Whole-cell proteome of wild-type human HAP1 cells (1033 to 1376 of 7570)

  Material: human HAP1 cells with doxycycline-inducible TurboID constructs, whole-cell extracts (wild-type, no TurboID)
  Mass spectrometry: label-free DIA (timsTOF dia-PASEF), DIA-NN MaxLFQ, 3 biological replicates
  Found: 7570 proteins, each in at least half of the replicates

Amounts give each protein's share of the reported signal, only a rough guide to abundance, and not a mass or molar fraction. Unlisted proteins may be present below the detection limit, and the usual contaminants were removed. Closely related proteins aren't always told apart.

1033. CDC5L, Cell division cycle 5-like protein	0.018%
1034. HMGN5, High mobility group nucleosome-binding domain-containing protein 5	0.018%
1035. MRI1, Methylthioribose-1-phosphate isomerase	0.018%
1036. PLK1, Serine/threonine-protein kinase PLK1	0.018%
1037. SAP18, Histone deacetylase complex subunit SAP18	0.018%
1038. PIN4, Peptidyl-prolyl cis-trans isomerase NIMA-interacting 4	0.018%
1039. AAGAB, Alpha- and gamma-adaptin-binding protein p34	0.018%
1040. KIF23, Kinesin-like protein KIF23	0.018%
1041. EMG1, Ribosomal RNA small subunit methyltransferase NEP1	0.018%
1042. BRIX1, Ribosome biogenesis protein BRX1 homolog	0.018%
1043. DNM1L, Dynamin-1-like protein	0.018%
1044. CBR1, Carbonyl reductase [NADPH] 1	0.018%
1045. COPS4, COP9 signalosome complex subunit 4	0.018%
1046. CPSF6, Cleavage and polyadenylation specificity factor subunit 6	0.018%
1047. ITPA, Inosine triphosphate pyrophosphatase	0.018%
1048. ALDH9A1, 4-trimethylaminobutyraldehyde dehydrogenase	0.018%
1049. SRRM1, Serine/arginine repetitive matrix protein 1	0.018%
1050. RPN1, Dolichyl-diphosphooligosaccharide--protein glycosyltransferase subunit 1	0.018%
1051. TMED9, Transmembrane emp24 domain-containing protein 9	0.018%
1052. NCAPD2, Condensin complex subunit 1	0.018%
1053. LMO7, LIM domain only protein 7	0.018%
1054. GTSF1, Gametocyte-specific factor 1	0.018%
1055. PPAT, Amidophosphoribosyltransferase	0.018%
1056. MTHFD2, Bifunctional methylenetetrahydrofolate dehydrogenase/cyclohydrolase, mitochondrial	0.018%
1057. CTH, Cystathionine gamma-lyase	0.018%
1058. AKAP9, A-kinase anchor protein 9	0.018%
1059. TMOD3, Tropomodulin-3	0.018%
1060. EIF5A, Eukaryotic translation initiation factor 5A-1	0.018%
1061. COPS5, COP9 signalosome complex subunit 5	0.018%
1062. ATP5MF, ATP synthase F(0) complex subunit f, mitochondrial	0.018%
1063. SKIC8, Superkiller complex protein 8	0.018%
1064. PPIH, Peptidyl-prolyl cis-trans isomerase H	0.018%
1065. SAFB2, Scaffold attachment factor B2	0.018%
1066. FAM50A, Protein FAM50A	0.018%
1067. MKI67, Proliferation marker protein Ki-67	0.018%
1068. SPART, Spartin	0.018%
1069. SART1, U4/U6.U5 tri-snRNP-associated protein 1	0.018%
1070. PCNP, PEST proteolytic signal-containing nuclear protein	0.018%
1071. VPS13A, Intermembrane lipid transfer protein VPS13A	0.018%
1072. NOP56, Nucleolar protein 56	0.018%
1073. C12orf57, Protein C10	0.018%
1074. PLAA, Phospholipase A-2-activating protein	0.018%
1075. BCAP31, B-cell receptor-associated protein 31	0.018%
1076. LAMP1, Lysosome-associated membrane glycoprotein 1	0.018%
1077. NQO1, NAD(P)H dehydrogenase [quinone] 1	0.018%
1078. NSFL1C, NSFL1 cofactor p47	0.018%
1079. QKI, KH domain-containing RNA-binding protein QKI	0.018%
1080. GORASP2, Golgi reassembly-stacking protein 2	0.018%
1081. CTBP1, C-terminal-binding protein 1	0.018%
1082. ATP2A2, Sarcoplasmic/endoplasmic reticulum calcium ATPase 2	0.018%
1083. LIMA1, LIM domain and actin-binding protein 1	0.018%
1084. ACIN1, Apoptotic chromatin condensation inducer in the nucleus	0.018%
1085. BUD23, 18S rRNA (guanine-N(7))-methyltransferase	0.018%
1086. ARL3, ADP-ribosylation factor-like protein 3	0.018%
1087. SMS, Spermine synthase	0.018%
1088. TIMM44, Mitochondrial import inner membrane translocase subunit TIM44	0.018%
1089. DLAT, Dihydrolipoyllysine-residue acetyltransferase component of pyruvate dehydrogenase complex, mitochondrial	0.018%
1090. ZYX, Zyxin	0.018%
1091. RANBP2, E3 SUMO-protein ligase RanBP2	0.017%
1092. RRS1, Ribosome biogenesis regulatory protein homolog	0.017%
1093. PRKAR1A, cAMP-dependent protein kinase type I-alpha regulatory subunit	0.017%
1094. TXN2, Thioredoxin, mitochondrial	0.017%
1095. RRM2, Ribonucleoside-diphosphate reductase subunit M2	0.017%
1096. KRT8, Keratin, type II cytoskeletal 8	0.017%
1097. PQBP1, Polyglutamine-binding protein 1	0.017%
1098. BYSL, Bystin	0.017%
1099. GTF2F1, General transcription factor IIF subunit 1	0.017%
1100. DENR, Density-regulated protein	0.017%
1101. SBNO1, Protein strawberry notch homolog 1	0.017%
1102. SEC23A, Protein transport protein Sec23A	0.017%
1103. CHD4, Chromodomain-helicase-DNA-binding protein 4	0.017%
1104. CMBL, Carboxymethylenebutenolidase homolog	0.017%
1105. IDE, Insulin-degrading enzyme	0.017%
1106. RAB11B, Ras-related protein Rab-11B	0.017%
1107. AIP, AH receptor-interacting protein	0.017%
1108. PRPS1, Ribose-phosphate pyrophosphokinase 1	0.017%
1109. NOL11, Nucleolar protein 11	0.017%
1110. POLR2E, DNA-directed RNA polymerases I, II, and III subunit RPABC1	0.017%
1111. PTMS, Parathymosin	0.017%
1112. SH3GL1, Endophilin-A2	0.017%
1113. GRWD1, Glutamate-rich WD repeat-containing protein 1	0.017%
1114. ERP44, Endoplasmic reticulum resident protein 44	0.017%
1115. SMARCA5, SWI/SNF-related matrix-associated actin-dependent regulator of chromatin subfamily A member 5	0.017%
1116. ZNF326, DBIRD complex subunit ZNF326	0.017%
1117. CAST, Calpastatin	0.017%
1118. TOMM20, Mitochondrial import receptor subunit TOM20 homolog	0.017%
1119. SEPHS1, Selenide, water dikinase 1	0.017%
1120. TNPO3, Transportin-3	0.017%
1121. TRAPPC3, Trafficking protein particle complex subunit 3	0.017%
1122. PSPH, Phosphoserine phosphatase	0.017%
1123. PPP1R7, Protein phosphatase 1 regulatory subunit 7	0.017%
1124. MYEF2, Myelin expression factor 2	0.017%
1125. DCTN1, Dynactin subunit 1	0.017%
1126. POFUT1, GDP-fucose protein O-fucosyltransferase 1	0.017%
1127. SEC13, Protein SEC13 homolog	0.017%
1128. VAT1, Synaptic vesicle membrane protein VAT-1 homolog	0.017%
1129. PGAM5, Serine/threonine-protein phosphatase PGAM5, mitochondrial	0.017%
1130. WDR74, WD repeat-containing protein 74	0.017%
1131. RPL36A, Large ribosomal subunit protein eL42	0.017%
1132. ANXA7, Annexin A7	0.017%
1133. ZC3H15, Zinc finger CCCH domain-containing protein 15	0.017%
1134. TSR2, Pre-rRNA-processing protein TSR2 homolog	0.017%
1135. PICALM, Phosphatidylinositol-binding clathrin assembly protein	0.017%
1136. NAA10, N-alpha-acetyltransferase 10	0.017%
1137. PYGL, Glycogen phosphorylase, liver form	0.017%
1138. PHF6, PHD finger protein 6	0.017%
1139. PSIP1, PC4 and SFRS1-interacting protein	0.017%
1140. TBCD, Tubulin-specific chaperone D	0.017%
1141. NUP37, Nucleoporin Nup37	0.016%
1142. MLLT11, Protein AF1q	0.016%
1143. DDX27, Probable ATP-dependent RNA helicase DDX27	0.016%
1144. TCERG1, Transcription elongation regulator 1	0.016%
1145. ALDH1B1, Aldehyde dehydrogenase X, mitochondrial	0.016%
1146. CRTAP, Cartilage-associated protein	0.016%
1147. APEH, Acylamino-acid-releasing enzyme	0.016%
1148. RAB14, Ras-related protein Rab-14	0.016%
1149. EIF2AK2, Interferon-induced, double-stranded RNA-activated protein kinase	0.016%
1150. CLPX, ATP-dependent clpX-like chaperone, mitochondrial	0.016%
1151. CAPNS1, Calpain small subunit 1	0.016%
1152. TRIM47, E3 ubiquitin-protein ligase TRIM47	0.016%
1153. RANBP6, Ran-binding protein 6	0.016%
1154. PI4KA, Phosphatidylinositol 4-kinase alpha	0.016%
1155. NOC3L, Nucleolar complex protein 3 homolog	0.016%
1156. C11orf98, Uncharacterized protein C11orf98	0.016%
1157. CSNK1A1, Casein kinase I isoform alpha	0.016%
1158. GOLGB1, Golgin subfamily B member 1	0.016%
1159. EXOSC6, Exosome complex component MTR3	0.016%
1160. NAPA, Alpha-soluble NSF attachment protein	0.016%
1161. ATP5PB, ATP synthase peripheral stalk subunit b, mitochondrial	0.016%
1162. MSH2, DNA mismatch repair protein Msh2	0.016%
1163. FAM136A, Protein FAM136A	0.016%
1164. RFC5, Replication factor C subunit 5	0.016%
1165. BCCIP, BRCA2 and CDKN1A-interacting protein	0.016%
1166. TFAM, Transcription factor A, mitochondrial	0.016%
1167. SQSTM1, Sequestosome-1	0.016%
1168. SMNDC1, Survival of motor neuron-related-splicing factor 30	0.016%
1169. CSK, Tyrosine-protein kinase CSK	0.016%
1170. CARM1, Histone-arginine methyltransferase CARM1	0.016%
1171. CNBP, CCHC-type zinc finger nucleic acid binding protein	0.016%
1172. PPP2R2A, Serine/threonine-protein phosphatase 2A 55 kDa regulatory subunit B alpha isoform	0.016%
1173. SNW1, SNW domain-containing protein 1	0.016%
1174. UBXN6, UBX domain-containing protein 6	0.016%
1175. HSD17B4, Peroxisomal multifunctional enzyme type 2	0.016%
1176. SNX6, Sorting nexin-6	0.016%
1177. PHF5A, PHD finger-like domain-containing protein 5A	0.016%
1178. ARGLU1, Arginine and glutamate-rich protein 1	0.016%
1179. BAZ1B, Tyrosine-protein kinase BAZ1B	0.016%
1180. RFC4, Replication factor C subunit 4	0.016%
1181. PPT1, Palmitoyl-protein thioesterase 1	0.016%
1182. CEP44, Centrosomal protein of 44 kDa	0.016%
1183. ADD2, Beta-adducin	0.016%
1184. DNASE2, Deoxyribonuclease-2-alpha	0.016%
1185. LSM3, U6 snRNA-associated Sm-like protein LSm3	0.016%
1186. CENPV, Centromere protein V	0.016%
1187. CDC42, Cell division control protein 42 homolog	0.016%
1188. LAMTOR3, Ragulator complex protein LAMTOR3	0.016%
1189. IQGAP1, Ras GTPase-activating-like protein IQGAP1	0.016%
1190. ZC3HAV1, Zinc finger CCCH-type antiviral protein 1	0.016%
1191. XPO5, Exportin-5	0.016%
1192. KRT18, Keratin, type I cytoskeletal 18	0.016%
1193. FUBP3, Far upstream element-binding protein 3	0.016%
1194. GSPT2, Eukaryotic peptide chain release factor GTP-binding subunit ERF3B	0.016%
1195. NHP2, H/ACA ribonucleoprotein complex subunit 2	0.016%
1196. GPX1, Glutathione peroxidase 1	0.016%
1197. UTP3, Something about silencing protein 10	0.016%
1198. TIPRL, TIP41-like protein	0.016%
1199. DYNC1I2, Cytoplasmic dynein 1 intermediate chain 2	0.016%
1200. RAI14, Ankycorbin	0.016%
1201. ANXA11, Annexin A11	0.016%
1202. RAB2A, Ras-related protein Rab-2A	0.016%
1203. DDX47, Probable ATP-dependent RNA helicase DDX47	0.016%
1204. NUP107, Nuclear pore complex protein Nup107	0.016%
1205. SFXN1, Sideroflexin-1	0.016%
1206. NAMPT, Nicotinamide phosphoribosyltransferase	0.016%
1207. EXOSC3, Exosome complex component RRP40	0.016%
1208. RAE1, mRNA export factor RAE1	0.016%
1209. ATP6V0D1, V-type proton ATPase subunit d 1	0.016%
1210. NDUFA4, Cytochrome c oxidase subunit NDUFA4	0.016%
1211. NEDD8, Ubiquitin-like protein NEDD8	0.016%
1212. TIMM8B, Mitochondrial import inner membrane translocase subunit Tim8 B	0.016%
1213. DIS3, Exosome complex exonuclease RRP44	0.016%
1214. EIF4E2, Eukaryotic translation initiation factor 4E type 2	0.016%
1215. CHMP4B, Charged multivesicular body protein 4b	0.016%
1216. ABRACL, Costars family protein ABRACL	0.016%
1217. CKAP4, Cytoskeleton-associated protein 4	0.016%
1218. RPL7L1, Ribosomal protein uL30-like	0.016%
1219. NIF3L1, NIF3-like protein 1	0.015%
1220. YTHDF3, YTH domain-containing family protein 3	0.015%
1221. RPS26, Small ribosomal subunit protein eS26	0.015%
1222. CTNND1, Catenin delta-1	0.015%
1223. METAP1, Methionine aminopeptidase 1	0.015%
1224. GPX4, Phospholipid hydroperoxide glutathione peroxidase GPX4	0.015%
1225. CYFIP2, Cytoplasmic FMR1-interacting protein 2	0.015%
1226. TP53, Cellular tumor antigen p53	0.015%
1227. GRB2, Growth factor receptor-bound protein 2	0.015%
1228. ATP6V1C1, V-type proton ATPase subunit C 1	0.015%
1229. DHX30, ATP-dependent RNA helicase DHX30	0.015%
1230. LGALS3BP, Galectin-3-binding protein	0.015%
1231. UBFD1, Ubiquitin domain-containing protein UBFD1	0.015%
1232. CRABP1, Cellular retinoic acid-binding protein 1	0.015%
1233. HDAC6, Protein deacetylase HDAC6	0.015%
1234. EXOSC9, Exosome complex component RRP45	0.015%
1235. EEA1, Early endosome antigen 1	0.015%
1236. SNX1, Sorting nexin-1	0.015%
1237. SWAP70, Switch-associated protein 70	0.015%
1238. LARP4, La-related protein 4	0.015%
1239. PRKAR2A, cAMP-dependent protein kinase type II-alpha regulatory subunit	0.015%
1240. CRYZL1, Quinone oxidoreductase-like protein 1	0.015%
1241. UBE2O, (E3-independent) E2 ubiquitin-conjugating enzyme	0.015%
1242. USP7, Ubiquitin carboxyl-terminal hydrolase 7	0.015%
1243. RLF, Zinc finger protein Rlf	0.015%
1244. PPIL1, Peptidyl-prolyl cis-trans isomerase-like 1	0.015%
1245. PRPF3, U4/U6 small nuclear ribonucleoprotein Prp3	0.015%
1246. IMMT, MICOS complex subunit MIC60	0.015%
1247. TRMT6, tRNA (adenine(58)-N(1))-methyltransferase non-catalytic subunit TRM6	0.015%
1248. GPKOW, G-patch domain and KOW motifs-containing protein	0.015%
1249. PPP6R3, Serine/threonine-protein phosphatase 6 regulatory subunit 3	0.015%
1250. SNTB2, Beta-2-syntrophin	0.015%
1251. ADRM1, Proteasomal ubiquitin receptor ADRM1	0.015%
1252. ZNF207, BUB3-interacting and GLEBS motif-containing protein ZNF207	0.015%
1253. WDR3, WD repeat-containing protein 3	0.015%
1254. ECH1, Delta(3,5)-Delta(2,4)-dienoyl-CoA isomerase, mitochondrial	0.015%
1255. TRIR, Telomerase RNA component interacting RNase	0.015%
1256. KIFAP3, Kinesin-associated protein 3	0.015%
1257. GCSH, Glycine cleavage system H protein, mitochondrial	0.015%
1258. GAR1, H/ACA ribonucleoprotein complex subunit 1	0.015%
1259. XPO7, Exportin-7	0.015%
1260. HPS5, BLOC-2 complex member HPS5	0.015%
1261. ALDH7A1, Alpha-aminoadipic semialdehyde dehydrogenase	0.015%
1262. TTC1, Tetratricopeptide repeat protein 1	0.015%
1263. OCIAD1, OCIA domain-containing protein 1	0.015%
1264. PCLAF, PCNA-associated factor	0.015%
1265. NCAPG, Condensin complex subunit 3	0.015%
1266. IDH2, Isocitrate dehydrogenase [NADP], mitochondrial	0.015%
1267. PRCP, Lysosomal Pro-X carboxypeptidase	0.015%
1268. PREP, Prolyl endopeptidase	0.015%
1269. RRP9, U3 small nucleolar RNA-interacting protein 2	0.015%
1270. LSM1, U6 snRNA-associated Sm-like protein LSm1	0.015%
1271. RBM12, RNA-binding protein 12	0.015%
1272. PODXL, Podocalyxin	0.015%
1273. WDR43, WD repeat-containing protein 43	0.015%
1274. AP2M1, AP-2 complex subunit mu	0.015%
1275. GLB1, Beta-galactosidase	0.015%
1276. MYG1, MYG1 exonuclease	0.015%
1277. LGALSL, Galectin-related protein	0.015%
1278. RABGGTB, Geranylgeranyl transferase type-2 subunit beta	0.015%
1279. LSM6, U6 snRNA-associated Sm-like protein LSm6	0.015%
1280. MTDH, Protein LYRIC	0.015%
1281. DHX29, ATP-dependent RNA helicase DHX29	0.015%
1282. OXCT1, Succinyl-CoA:3-ketoacid coenzyme A transferase 1, mitochondrial	0.015%
1283. RSF1, Remodeling and spacing factor 1	0.015%
1284. DPP3, Dipeptidyl peptidase 3	0.015%
1285. NUCKS1, Nuclear ubiquitous casein and cyclin-dependent kinase substrate 1	0.015%
1286. HP1BP3, Heterochromatin protein 1-binding protein 3	0.015%
1287. RAB15, Ras-related protein Rab-15	0.015%, found in 2 of 3
1288. NUP210, Nuclear pore membrane glycoprotein 210	0.015%
1289. PAN2, PAN2-PAN3 deadenylation complex catalytic subunit PAN2	0.015%
1290. UFD1, Ubiquitin recognition factor in ER-associated degradation protein 1	0.015%
1291. PITPNB, Phosphatidylinositol transfer protein beta isoform	0.014%
1292. CLUH, Clustered mitochondria protein homolog	0.014%
1293. HSD17B12, Very-long-chain 3-oxoacyl-CoA reductase	0.014%
1294. NCKAP1, Nck-associated protein 1	0.014%
1295. SAR1A, Small COPII coat GTPase SAR1A	0.014%
1296. RBIS, Ribosomal biogenesis factor	0.014%
1297. UTP14A, U3 small nucleolar RNA-associated protein 14 homolog A	0.014%
1298. SKA3, Spindle and kinetochore-associated protein 3	0.014%
1299. EIF2B5, Translation initiation factor eIF2B subunit epsilon	0.014%
1300. DOCK11, Dedicator of cytokinesis protein 11	0.014%
1301. NANS, N-acetylneuraminate-9-phosphate synthase	0.014%
1302. NDUFB10, NADH dehydrogenase [ubiquinone] 1 beta subcomplex subunit 10	0.014%
1303. UHRF1, E3 ubiquitin-protein ligase UHRF1	0.014%
1304. NCAPH, Condensin complex subunit 2	0.014%
1305. GCC2, GRIP and coiled-coil domain-containing protein 2	0.014%
1306. DIABLO, Diablo IAP-binding mitochondrial protein	0.014%
1307. BCAS2, Pre-mRNA-splicing factor SPF27	0.014%
1308. KPNA6, Importin subunit alpha-7	0.014%
1309. RAB6A, Ras-related protein Rab-6A	0.014%
1310. DCAF7, DDB1- and CUL4-associated factor 7	0.014%
1311. DYNLRB1, Dynein light chain roadblock-type 1	0.014%
1312. ARPC5L, Actin-related protein 2/3 complex subunit 5-like protein	0.014%
1313. GPS1, COP9 signalosome complex subunit 1	0.014%
1314. BTF3L4, Transcription factor BTF3 homolog 4	0.014%
1315. TXLNA, Alpha-taxilin	0.014%
1316. SNRNP40, U5 small nuclear ribonucleoprotein 40 kDa protein	0.014%
1317. RBM17, Splicing factor 45	0.014%
1318. IGF2BP2, Insulin-like growth factor 2 mRNA-binding protein 2	0.014%
1319. DNAJB1, DnaJ homolog subfamily B member 1	0.014%
1320. NSA2, Ribosome biogenesis protein NSA2 homolog	0.014%
1321. EHD1, EH domain-containing protein 1	0.014%
1322. DPYSL5, Dihydropyrimidinase-related protein 5	0.014%
1323. AKAP10, A-kinase anchor protein 10, mitochondrial	0.014%
1324. RNASEH2C, Ribonuclease H2 subunit C	0.014%
1325. CUL3, Cullin-3	0.014%
1326. CDC123, Translation initiation factor eIF2 assembly protein	0.014%
1327. BUB1, Mitotic checkpoint serine/threonine-protein kinase BUB1	0.014%
1328. DNM2, Dynamin-2	0.014%
1329. DHX36, ATP-dependent DNA/RNA helicase DHX36	0.014%
1330. CZIB, CXXC motif containing zinc binding protein	0.014%
1331. ARMT1, Damage-control phosphatase ARMT1	0.014%
1332. RPRD1B, Regulation of nuclear pre-mRNA domain-containing protein 1B	0.014%
1333. NDUFV2, NADH dehydrogenase [ubiquinone] flavoprotein 2, mitochondrial	0.014%
1334. WDR18, WD repeat-containing protein 18	0.014%
1335. UBL4A, Ubiquitin-like protein 4A	0.014%
1336. CPSF7, Cleavage and polyadenylation specificity factor subunit 7	0.014%
1337. PPP2R5D, Serine/threonine-protein phosphatase 2A 56 kDa regulatory subunit delta isoform	0.014%
1338. GTF2F2, General transcription factor IIF subunit 2	0.014%
1339. SAAL1, Protein SAAL1	0.014%
1340. THOC3, THO complex subunit 3	0.014%
1341. CAPN1, Calpain-1 catalytic subunit	0.014%
1342. COPS6, COP9 signalosome complex subunit 6	0.014%
1343. UCK2, Uridine-cytidine kinase 2	0.014%
1344. STAU1, Double-stranded RNA-binding protein Staufen homolog 1	0.014%
1345. SRSF4, Serine/arginine-rich splicing factor 4	0.014%
1346. UTP4, U3 small nucleolar RNA-associated protein 4 homolog	0.014%
1347. HK2, Hexokinase-2	0.014%
1348. SYAP1, Synapse-associated protein 1	0.014%
1349. ADAR, Double-stranded RNA-specific adenosine deaminase	0.014%
1350. INO80C, INO80 complex subunit C	0.014%
1351. AP2A1, AP-2 complex subunit alpha-1	0.014%
1352. MBNL1, Muscleblind-like protein 1	0.014%
1353. PEA15, Astrocytic phosphoprotein PEA-15	0.014%
1354. CYB5R3, NADH-cytochrome b5 reductase 3	0.014%
1355. RBM4, RNA-binding protein 4	0.014%
1356. EFHD2, EF-hand domain-containing protein D2	0.014%
1357. TRIP13, Pachytene checkpoint protein 2 homolog	0.014%
1358. TSR1, Pre-rRNA-processing protein TSR1 homolog	0.014%
1359. PAIP1, Polyadenylate-binding protein-interacting protein 1	0.014%
1360. THOC2, THO complex subunit 2	0.014%
1361. TRIM25, E3 ubiquitin/ISG15 ligase TRIM25	0.014%
1362. SMARCC1, SWI/SNF complex subunit SMARCC1	0.014%
1363. BICD2, Protein bicaudal D homolog 2	0.014%
1364. MYCBP, c-Myc-binding protein	0.014%
1365. PLOD1, Procollagen-lysine,2-oxoglutarate 5-dioxygenase 1	0.014%
1366. KIF2C, Kinesin-like protein KIF2C	0.014%
1367. DLST, Dihydrolipoyllysine-residue succinyltransferase component of 2-oxoglutarate dehydrogenase complex, mitochondrial	0.014%
1368. ENOPH1, Enolase-phosphatase E1	0.014%
1369. LONP1, Lon protease homolog, mitochondrial	0.014%
1370. RAC1, Ras-related C3 botulinum toxin substrate 1	0.014%
1371. FIP1L1, Pre-mRNA 3'-end-processing factor FIP1	0.014%
1372. USO1, General vesicular transport factor p115	0.014%
1373. STUB1, E3 ubiquitin-protein ligase CHIP	0.014%
1374. OXSR1, Serine/threonine-protein kinase OSR1	0.014%
1375. CHMP2A, Charged multivesicular body protein 2a	0.014%
1376. GPC3, Glypican-3	0.014%